**VIT_09s0002g06100 (MPN domain-containing protein), Vitis vinifera**

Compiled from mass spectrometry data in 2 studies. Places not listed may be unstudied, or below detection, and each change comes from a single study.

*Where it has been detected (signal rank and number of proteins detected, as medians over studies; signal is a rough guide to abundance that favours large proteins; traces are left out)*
• berry mesocarp [no. 910 of 1400 (1 study)]
• leaf petiole (Vitis vinifera with Grapevine red blotch virus) [no. 2000 of 4000 (1 study)]
• leaf petiole [no. 2400 of 3900 (1 study)]

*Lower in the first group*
• berry mesocarp of Niagara Rosada grapevine | veraison vs pre-veraison | 1.5× (n=3)
• berry mesocarp of Niagara Rosada grapevine | post-veraison vs pre-veraison | 2.9× (n=3)
• berry mesocarp of Niagara Rosada grapevine | post-veraison vs veraison | 1.9× (n=3)